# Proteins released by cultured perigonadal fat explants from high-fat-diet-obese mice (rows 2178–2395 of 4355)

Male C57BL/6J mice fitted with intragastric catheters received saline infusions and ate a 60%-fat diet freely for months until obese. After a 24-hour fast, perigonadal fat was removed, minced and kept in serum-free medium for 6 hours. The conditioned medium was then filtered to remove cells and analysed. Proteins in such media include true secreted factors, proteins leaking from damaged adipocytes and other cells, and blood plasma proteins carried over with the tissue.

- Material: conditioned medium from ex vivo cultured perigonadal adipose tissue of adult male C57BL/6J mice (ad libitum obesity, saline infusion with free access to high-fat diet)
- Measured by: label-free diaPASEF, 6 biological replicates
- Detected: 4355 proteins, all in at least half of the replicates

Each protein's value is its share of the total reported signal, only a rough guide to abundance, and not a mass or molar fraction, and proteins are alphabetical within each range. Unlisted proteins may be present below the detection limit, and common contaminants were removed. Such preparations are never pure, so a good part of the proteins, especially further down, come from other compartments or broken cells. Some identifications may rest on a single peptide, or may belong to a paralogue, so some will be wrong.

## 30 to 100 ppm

| Gene name | Protein id | Protein name | Usual location |
| --- | --- | --- | --- |
| Abhd11 | Q8K4F5 | sn-1-specific diacylglycerol lipase ABHD11 | mitochondrion |
| Acbd3 | Q8BMP6 | Golgi resident protein GCP60 | Golgi and mitochondrion |
| Adhfe1 | Q8R0N6 | Hydroxyacid-oxoacid transhydrogenase, mitochondrial | mitochondrion |
| Ado | Q6PDY2 | 2-aminoethanethiol dioxygenase |  |
| Adrm1 | Q9JKV1 | Proteasomal ubiquitin receptor ADRM1 | cytoplasm and nucleus |
| Ago2 | Q8CJG0 | Protein argonaute-2 | cytoplasm and p-body |
| Ak1 | Q9R0Y5 | Adenylate kinase isoenzyme 1 | cytoplasm |
| Anks1a | P59672 | Ankyrin repeat and SAM domain-containing protein 1A | cytoplasm and cell projection |
| Ap3m1 | Q9JKC8 | AP-3 complex subunit mu-1 | Golgi and cytoplasmic vesicle membrane |
| Apcs | P12246 | Serum amyloid P-component | secreted |
| Aplp2 | Q06335 | Amyloid beta precursor like protein 2 | cell membrane and nucleus |
| Apom | Q9Z1R3 | Apolipoprotein M | secreted |
| Arih1 | Q9Z1K5 | E3 ubiquitin-protein ligase ARIH1 | cytoplasm and nucleus |
| Atg7 | Q9D906 | Ubiquitin-like modifier-activating enzyme ATG7 | cytoplasm and preautophagosomal structure |
| Atp5me | Q06185 | ATP synthase F(0) complex subunit e, mitochondrial | mitochondrion |
| Atxn10 | P28658 | Ataxin-10 | cytoplasm and perinuclear region |
| Babam2 | Q8K3W0 | BRISC and BRCA1-A complex member 2 | cytoplasm and nucleus |
| Bcat1 | P24288 | Branched-chain-amino-acid aminotransferase, cytosolic | cytoplasm |
| Bcl2l1 | Q64373 | Bcl-2-like protein 1 | mitochondrion and nucleus |
| Bclaf1 | Q8K019 | Bcl-2-associated transcription factor 1 | cytoplasm and nucleus |
| Bloc1s4 | Q8VED2 | Biogenesis of lysosome-related organelles complex 1 subunit 4 | cytoplasm |
| Btnl9 | Q8BJE2 | Butyrophilin-like protein 9 | membrane |
| Bzw2 | Q91VK1 | eIF5-mimic protein 1 | cytoplasm |
| C2 | P21180 | Complement C2 | secreted and cell surface |
| Cadm1 | Q8R5M8 | Cell adhesion molecule 1 | cell membrane and synaptic cell membrane |
| Casp6 | O08738 | Caspase-6 | cytoplasm and nucleus |
| Cbr4 | Q91VT4 | 3-oxoacyl-[acyl-carrier-protein] reductase | mitochondrion |
| Ccdc124 | Q9D8X2 | Coiled-coil domain-containing protein 124 | cytoplasm and cytoskeleton |
| Ccdc91 | Q9D8L5 | Coiled-coil domain-containing protein 91 | membrane and Golgi |
| Ccl21a | P84444 | C-C motif chemokine 21a | secreted |
| Ccn2 | P29268 | CCN family member 2 | secreted and extracellular space |
| Cd300ld3 | Q6SJQ5 | CMRF35-like molecule 3 | cell membrane and early endosome |
| Cd47 | Q61735 | Leukocyte surface antigen CD47 | cell membrane |
| Cdc42ep4 | Q9JM96 | Cdc42 effector protein 4 | endomembrane system and cytoplasm |
| Cdh16 | O88338 | Cadherin-16 | cell membrane |
| Cdk4 | P30285 | Cyclin-dependent kinase 4 | cytoplasm and nucleus |
| Chchd4 | Q8VEA4 | Mitochondrial intermembrane space import and assembly protein 40 | mitochondrion |
| Chkb | O55229 | Choline/ethanolamine kinase |  |
| Chmp3 | Q9CQ10 | Charged multivesicular body protein 3 | cytoplasm and cytosol |
| Ciao2b | Q9D187 | Cytosolic iron-sulfur assembly component 2B | nucleus and cytoplasm |
| Cisd3 | B1AR13 | CDGSH iron-sulfur domain-containing protein 3, mitochondrial | mitochondrion |
| Ckm | P07310 | Creatine kinase M-type | cytoplasm |
| Cmpk2 | Q3U5Q7 | UMP-CMP kinase 2, mitochondrial | mitochondrion |
| Coa6 | Q8BGD8 | Cytochrome c oxidase assembly factor 6 homolog | mitochondrion |
| Col6a6 | Q8C6K9 | Collagen alpha-6(VI) chain | secreted and extracellular space |
| Commd1 | Q8K4M5 | COMM domain-containing protein 1 | nucleus and cytoplasm |
| Commd2 | Q8BXC6 | COMM domain-containing protein 2 | cytoplasm |
| Commd9 | Q8K2Q0 | COMM domain-containing protein 9 | nucleus and cytoplasmic vesicle |
| Cox16 | Q9CR63 | Cytochrome c oxidase assembly protein COX16 homolog, mitochondrial | mitochondrion |
| Creg1 | O88668 | Protein CREG1 | secreted |
| Crisp1 | Q03401 | Cysteine-rich secretory protein 1 | cytoplasmic vesicle and secretory vesicle |
| Csrp2 | P97314 | Cysteine and glycine-rich protein 2 | nucleus |
| Cybc1 | Q3TYS2 | Cytochrome b-245 chaperone 1 | endoplasmic reticulum |
| Dctn5 | Q9QZB9 | Dynactin subunit 5 | cytoplasm and cytoskeleton |
| Dcun1d2 | Q8BZJ7 | DCN1-like protein 2 | cytoplasm and nucleus |
| Dlgap4 | B1AZP2 | Disks large-associated protein 4 | membrane |
| Dnajc24 | Q91ZF0 | DnaJ homolog subfamily C member 24 | cytoplasm and cytoskeleton |
| Dnajc8 | Q6NZB0 | DnaJ homolog subfamily C member 8 | nucleus |
| Dync1li1 | Q8R1Q8 | Cytoplasmic dynein 1 light intermediate chain 1 | cytoplasm and chromosome |
| Edc4 | Q3UJB9 | Enhancer of mRNA-decapping protein 4 | cytoplasm and p-body |
| Efemp2 | Q9WVJ9 | EGF-containing fibulin-like extracellular matrix protein 2 | secreted and extracellular space |
| Ehhadh | Q9DBM2 | Peroxisomal bifunctional enzyme | peroxisome |
| Eif4a3 | Q91VC3 | Eukaryotic initiation factor 4A-III | nucleus and cytoplasm |
| Eif4g3 | Q80XI3 | Eukaryotic translation initiation factor 4 gamma 3 |  |
| Endod1 | Q8C522 | Endonuclease domain-containing 1 protein | secreted |
| Erc1 | Q99MI1 | ELKS/Rab6-interacting/CAST family member 1 | cytoplasm and cytoskeleton |
| Eri3 | Q8C460 | ERI1 exoribonuclease 3 |  |
| Erp44 | Q9D1Q6 | Endoplasmic reticulum resident protein 44 | endoplasmic reticulum |
| Fbp1 | Q9QXD6 | Fructose-1,6-bisphosphatase 1 |  |
| Fbxo6 | Q9QZN4 | F-box only protein 6 | cytoplasm |
| Fdx2 | Q9CPW2 | Ferredoxin-2, mitochondrial | mitochondrion |
| Fhit | O89106 | Bis(5'-adenosyl)-triphosphatase | cytoplasm and nucleus |
| Fitm2 | P59266 | Acyl-coenzyme A diphosphatase FITM2 | endoplasmic reticulum |
| Fkbp8 | O35465 | Peptidyl-prolyl cis-trans isomerase FKBP8 | mitochondrion |
| Fnbp1 | Q80TY0 | Formin-binding protein 1 | cytoplasm and cytoskeleton |
| Golga2 | Q921M4 | Golgin subfamily A member 2 | Golgi and endoplasmic reticulum |
| Gpat3 | Q8C0N2 | Glycerol-3-phosphate acyltransferase 3 | endoplasmic reticulum |
| Grn | P28798 | Progranulin | secreted and lysosome |
| Gsdmd | Q9D8T2 | Gasdermin-D | cytoplasm and cytosol |
| Gusb | P12265 | Beta-glucuronidase | lysosome and endoplasmic reticulum |
| H1-1 | P43275 | Histone H1.1 | nucleus and chromosome |
| H1-3 | P43277 | Histone H1.3 | nucleus and chromosome |
| Hbb-b2 | P02089 | Hemoglobin subunit beta-2 |  |
| Hcfc1 | Q61191 | Host cell factor 1 | nucleus and cytoplasm |
| Hddc2 | Q3SXD3 | 5'-deoxynucleotidase HDDC2 |  |
| Hint3 | Q9CPS6 | Adenosine 5'-monophosphoramidase HINT3 | cytoplasm and nucleus |
| Hmox1 | P14901 | Heme oxygenase 1 | endoplasmic reticulum |
| Hnrnpdl | Q9Z130 | Heterogeneous nuclear ribonucleoprotein D-like | nucleus and cytoplasm |
| Hsd17b12 | O70503 | Very-long-chain 3-oxoacyl-CoA reductase | endoplasmic reticulum |
| Hsdl2 | Q2TPA8 | Hydroxysteroid dehydrogenase-like protein 2 | peroxisome and mitochondrion |
| Htra1 | Q9R118 | Serine protease HTRA1 | cell membrane and secreted |
| Hypk | Q9CR41 | Huntingtin-interacting protein K | nucleus and cytoplasm |
| Ifi211 | P0DOV1 | Interferon-activable protein 211 | nucleus |
| Igf1 | P05017 | Insulin-like growth factor 1 | secreted |
| Il1rl1 | P14719 | Interleukin-1 receptor-like 1 | cell membrane and secreted |
| Ilk | O55222 | Scaffold protein ILK | cell junction and focal adhesion |
| Isoc2b | Q9DCC7 | Isochorismatase domain-containing protein 2B | cytoplasm and nucleus |
| Kank2 | Q8BX02 | KN motif and ankyrin repeat domain-containing protein 2 | cytoplasm and mitochondrion |
| Kdsr | Q6GV12 | 3-ketodihydrosphingosine reductase | endoplasmic reticulum |
| Khsrp | Q3U0V1 | Far upstream element-binding protein 2 | nucleus and cytoplasm |
| Kpna1 | Q60960 | Importin subunit alpha-5 | cytoplasm and nucleus |
| Kpna6 | O35345 | Importin subunit alpha-7 | cytoplasm |
| Kras | P32883 | GTPase KRas | cell membrane and endomembrane system |
| Krt18 | P05784 | Keratin, type I cytoskeletal 18 | nucleus and cytoplasm |
| Lcat | P16301 | Phosphatidylcholine-sterol acyltransferase | secreted |
| Ldah | Q8BVA5 | Lipid droplet-associated hydrolase | lipid droplet and endoplasmic reticulum |
| Lgals12 | Q91VD1 | Galectin-12 | nucleus |
| Lgals9 | O08573 | Galectin-9 | cytoplasm and nucleus |
| Lpp | Q8BFW7 | Lipoma-preferred partner homolog | nucleus and cytoplasm |
| Lrpap1 | P55302 | Alpha-2-macroglobulin receptor-associated protein | rough endoplasmic reticulum lumen and endoplasmic reticulum |
| Lsm1 | Q8VC85 | U6 snRNA-associated Sm-like protein LSm1 | cytoplasm and p-body |
| Lsm6 | P62313 | U6 snRNA-associated Sm-like protein LSm6 | cytoplasm and nucleus |
| Map1b | P14873 | Microtubule-associated protein 1B | cytoplasm and cytoskeleton |
| Matr3 | Q8K310 | Matrin-3 | nucleus |
| Me3 | Q8BMF3 | NADP-dependent malic enzyme, mitochondrial | mitochondrion |
| Mfge8 | P21956 | Lactadherin | membrane and secreted |
| Msrb1 | Q9JLC3 | Methionine-R-sulfoxide reductase B1 | cytoplasm and nucleus |
| Mtco2 | P00405 | Cytochrome c oxidase subunit 2 | mitochondrion |
| Mtus1 | Q5HZI1 | Microtubule-associated tumor suppressor 1 homolog | mitochondrion and Golgi |
| Mup3 | P04939 | Major urinary protein 3 | secreted |
| Naa15 | Q80UM3 | N-alpha-acetyltransferase 15, NatA auxiliary subunit | cytoplasm and nucleus |
| Nasp | Q99MD9 | Nuclear autoantigenic sperm protein | cytoplasm and nucleus |
| Ndrg3 | Q9QYF9 | Protein NDRG3 |  |
| Ndufa7 | Q9Z1P6 | NADH dehydrogenase [ubiquinone] 1 alpha subcomplex subunit 7 | mitochondrion |
| Necap1 | Q9CR95 | Adaptin ear-binding coat-associated protein 1 | cytoplasmic vesicle and clathrin-coated vesicle membrane |
| Nelfe | P19426 | Negative elongation factor E | nucleus and chromosome |
| Ngf | P01139 | Beta-nerve growth factor | secreted and endosome lumen |
| Nptn | P97300 | Neuroplastin | cell membrane and postsynaptic density |
| Nrbp1 | Q99J45 | Nuclear receptor-binding protein | cytoplasm and cell cortex |
| Nucks1 | Q80XU3 | Nuclear ubiquitous casein and cyclin-dependent kinase substrate 1 | nucleus and chromosome |
| Nudcd3 | Q8R1N4 | NudC domain-containing protein 3 |  |
| Nudt9 | Q8BVU5 | ADP-ribose pyrophosphatase, mitochondrial | mitochondrion |
| P01728 | P01728 | Immunoglobulin lambda variable 2 |  |
| Paip1 | Q8VE62 | Polyadenylate-binding protein-interacting protein 1 | cytoplasm |
| Pam16 | Q9CQV1 | Mitochondrial import inner membrane translocase subunit TIM16 | mitochondrion |
| Pdcd6 | P12815 | Programmed cell death protein 6 | endoplasmic reticulum and cytoplasmic vesicle |
| Pdxp | P60487 | Chronophin | cytoplasm and cytosol |
| Pdzd11 | Q9CZG9 | PDZ domain-containing protein 11 | cytoplasm and cell junction |
| Penk | P22005 | Proenkephalin-A | cytoplasmic vesicle and secretory vesicle |
| Pgam5 | Q8BX10 | Serine/threonine-protein phosphatase PGAM5, mitochondrial | mitochondrion |
| Pggt1b | Q8BUY9 | Geranylgeranyl transferase type-1 subunit beta |  |
| Pip4k2c | Q91XU3 | Phosphatidylinositol 5-phosphate 4-kinase type-2 gamma | endoplasmic reticulum and cytoplasm |
| Pir | Q9D711 | Pirin | nucleus and cytoplasm |
| Pitrm1 | Q8K411 | Presequence protease, mitochondrial | mitochondrion |
| Plaur | P35456 | Urokinase plasminogen activator surface receptor | cell membrane and secreted |
| Plcb1 | Q9Z1B3 | 1-phosphatidylinositol 4,5-bisphosphate phosphodiesterase beta-1 | nucleus and cytoplasm |
| Plod1 | Q9R0E2 | Procollagen-lysine,2-oxoglutarate 5-dioxygenase 1 | rough endoplasmic reticulum membrane |
| Ppil1 | Q9D0W5 | Peptidyl-prolyl cis-trans isomerase-like 1 | nucleus |
| Ppp1r9b | Q6R891 | Neurabin-2 | cytoplasm and cytoskeleton |
| Ppp2r5c | Q60996 | Serine/threonine-protein phosphatase 2A 56 kDa regulatory subunit gamma isoform | nucleus and chromosome |
| Ppp6c | Q9CQR6 | Serine/threonine-protein phosphatase 6 catalytic subunit | mitochondrion and cytoplasm |
| Prkar1a | Q9DBC7 | cAMP-dependent protein kinase type I-alpha regulatory subunit | cell membrane |
| Psip1 | Q99JF8 | PC4 and SFRS1-interacting protein | nucleus |
| Psmg1 | Q9JK23 | Proteasome assembly chaperone 1 | cytoplasm and endoplasmic reticulum |
| Pten | O08586 | Phosphatidylinositol 3,4,5-trisphosphate 3-phosphatase and dual-specificity protein phosphatase PTEN | cytoplasm and nucleus |
| Ptgds | O09114 | Prostaglandin-H2 D-isomerase | rough endoplasmic reticulum and nucleus |
| Ptges | Q9JM51 | Prostaglandin E synthase | membrane and cytoplasm |
| Ptpra | P18052 | Receptor-type tyrosine-protein phosphatase alpha | cell membrane and cell junction |
| Q5EBG8 | Q5EBG8 | Uncharacterized protein C1orf50 homolog |  |
| Q8VE95 | Q8VE95 | UPF0598 protein C8orf82 homolog |  |
| Rab8a | P55258 | Ras-related protein Rab-8A | cell membrane and Golgi |
| Rabep1 | O35551 | Rab GTPase-binding effector protein 1 | cytoplasm and early endosome |
| Ralb | Q9JIW9 | Ras-related protein Ral-B | cell membrane and midbody |
| Ranbp1 | P34022 | Ran-specific GTPase-activating protein |  |
| Rgs10 | Q9CQE5 | Regulator of G-protein signaling 10 | cytoplasm and cytosol |
| Rnf14 | Q9JI90 | E3 ubiquitin-protein ligase RNF14 | cytoplasm and nucleus |
| Robo4 | Q8C310 | Roundabout homolog 4 |  |
| Rpe | Q8VEE0 | Ribulose-phosphate 3-epimerase |  |
| Rpl23 | P62830 | Large ribosomal subunit protein uL14 | cytoplasm |
| Rpl24 | Q8BP67 | Large ribosomal subunit protein eL24 | cytoplasm |
| Rpn1 | Q91YQ5 | Dolichyl-diphosphooligosaccharide--protein glycosyltransferase subunit 1 | endoplasmic reticulum |
| RTRAF | Q9CQE8 | RNA transcription, translation and transport factor protein | nucleus and cytoplasm |
| Ruvbl2 | Q9WTM5 | RuvB-like 2 | nucleus and nucleoplasm |
| Safb | D3YXK2 | Scaffold attachment factor B1 | nucleus |
| Sap18 | O55128 | Histone deacetylase complex subunit SAP18 | nucleus and cytoplasm |
| Sec24a | Q3U2P1 | Protein transport protein Sec24A | cytoplasmic vesicle and copii-coated vesicle membrane |
| Serpina1f | Q9DCQ7 | Alpha-1-antitrypsin 1-6 | secreted |
| Sf3b1 | Q99NB9 | Splicing factor 3B subunit 1 | nucleus |
| Skic8 | Q9ERF3 | Superkiller complex protein 8 | nucleus and cytoplasm |
| Smap1 | Q91VZ6 | Stromal membrane-associated protein 1 | cell membrane |
| Smpdl3a | P70158 | Cyclic GMP-AMP phosphodiesterase SMPDL3A | secreted |
| Snap29 | Q9ERB0 | Synaptosomal-associated protein 29 | cytoplasm and Golgi |
| Snapin | Q9Z266 | SNARE-associated protein Snapin | membrane and cytoplasm |
| Snrnp200 | Q6P4T2 | U5 small nuclear ribonucleoprotein 200 kDa helicase | nucleus |
| Snrpf | P62307 | Small nuclear ribonucleoprotein F | cytoplasm and cytosol |
| Snx4 | Q91YJ2 | Sorting nexin-4 | early endosome and early endosome membrane |
| Src | P05480 | Proto-oncogene tyrosine-protein kinase Src | cell membrane and mitochondrion |
| Srp68 | Q8BMA6 | Signal recognition particle subunit SRP68 | cytoplasm and nucleus |
| Stab1 | Q8R4Y4 | Stabilin-1 | membrane |
| Stom | P54116 | Stomatin | cell membrane and cytoplasm |
| Strn3 | Q9ERG2 | Striatin-3 | cytoplasm and membrane |
| Stxbp2 | Q64324 | Syntaxin-binding protein 2 |  |
| Synpo | Q8CC35 | Synaptopodin | cytoplasm and cytoskeleton |
| Tax1bp3 | Q9DBG9 | Tax1-binding protein 3 | cytoplasm and nucleus |
| Tbc1d10b | Q8BHL3 | TBC1 domain family member 10B | cytoplasm |
| Tbc1d4 | Q8BYJ6 | TBC1 domain family member 4 | cytoplasm |
| Tbc1d9b | Q5SVR0 | TBC1 domain family member 9B | membrane |
| Tfpi | O54819 | Tissue factor pathway inhibitor | secreted |
| Timm50 | Q9D880 | Mitochondrial import inner membrane translocase subunit TIM50 | mitochondrion |
| Tnfaip6 | O08859 | Tumor necrosis factor-inducible gene 6 protein | secreted |
| Tnpo3 | Q6P2B1 | Transportin-3 | nucleus and cytoplasm |
| Tomm20 | Q9DCC8 | Mitochondrial import receptor subunit TOM20 homolog | mitochondrion |
| Tor1aip1 | Q921T2 | Torsin-1A-interacting protein 1 | nucleus |
| Tubb4a | Q9D6F9 | Tubulin beta-4A chain | cytoplasm and cytoskeleton |
| Ube2d1 | P61080 | Ubiquitin-conjugating enzyme E2 D1 | cytoplasm |
| Ube2g1 | P62254 | Ubiquitin-conjugating enzyme E2 G1 |  |
| Ube2z | Q3UE37 | Ubiquitin-conjugating enzyme E2 Z | cytoplasm and nucleus |
| Ublcp1 | Q8BGR9 | Ubiquitin-like domain-containing CTD phosphatase 1 | nucleus |
| Ufl1 | Q8CCJ3 | E3 UFM1-protein ligase 1 | endoplasmic reticulum and cytoplasm |
| Ugdh | O70475 | UDP-glucose 6-dehydrogenase |  |
| Uqcrb | Q9D855 | Cytochrome b-c1 complex subunit 7 | mitochondrion |
| Vil1 | Q62468 | Villin-1 | cytoplasm and cytoskeleton |
| Vldlr | P98156 | Very low-density lipoprotein receptor | membrane and clathrin-coated pit |
| Vps35l | Q8BWQ6 | VPS35 endosomal protein-sorting factor-like | membrane and endosome |
| Wnk1 | P83741 | Serine/threonine-protein kinase WNK1 | cytoplasm and nucleus |
| Xpnpep3 | B7ZMP1 | Xaa-Pro aminopeptidase 3 | mitochondrion and cytoplasm |
| Yes1 | Q04736 | Tyrosine-protein kinase Yes | cell membrane and cytoplasm |
| Zfpl1 | Q9DB43 | Zinc finger protein-like 1 | Golgi |